**Chlorocebus sabaeus PLCD1, Phosphoinositide phospholipase C**

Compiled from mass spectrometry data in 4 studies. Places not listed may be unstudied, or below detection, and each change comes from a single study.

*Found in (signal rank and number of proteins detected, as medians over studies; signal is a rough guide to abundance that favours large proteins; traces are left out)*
• Vero E6 cells | #1900 of 5100 (2 studies, 1500 to 2300)
• Vero E6 cells (Chlorocebus sabaeus with Severe acute respiratory syndrome coronavirus 2) | #1900 of 4400 (3 studies, 1900 to 2100)
• COS-7 cells | #4000 of 7900 (1 study)